Title: Prkag3, 5'-AMP-activated protein kinase subunit gamma-3 in Mus musculus

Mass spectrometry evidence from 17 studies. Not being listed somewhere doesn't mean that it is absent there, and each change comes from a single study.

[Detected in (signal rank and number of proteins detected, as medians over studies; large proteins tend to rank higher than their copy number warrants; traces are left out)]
* gastrocnemius muscle: rank 1600 of 3800 (4 studies, 1500 to 1900)
* rectus femoris muscle: rank 1400 of 2700 (1 study)
* skeletal muscle: rank 2100 of 4200 (6 studies, 820 to 3100)
* tibialis anterior muscle: rank 1800 of 3000 (1 study)
* quadriceps muscle: rank 2600 of 4700 (2 studies, 2400 to 2700)
* brain: rank 4800 of 7400 (1 study)
* large intestine: rank 5000 of 7300 (1 study)

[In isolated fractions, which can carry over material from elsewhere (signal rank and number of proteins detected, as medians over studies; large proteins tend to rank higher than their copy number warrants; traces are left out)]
* gastrocnemius muscle, soluble fraction: rank 1000 of 4300 (1 study)

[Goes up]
* subcutaneous white adipose tissue of male C57BL/6J mice | cold (5 °C) vs thermoneutral (30 °C), 3 weeks | 1.7× (n=5)

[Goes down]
* C2C12 mouse myotubes | T-cadherin siRNA vs control siRNA | 1.6× (n=4)
* quadriceps muscle of young mice | voluntary wheel running vs sedentary, female mice at ZT16 | 1.6× (n=3)
* tibialis anterior skeletal muscle of adult mice | p300/CBP double knockout (day 5) vs wild type | 1.5× (n=3)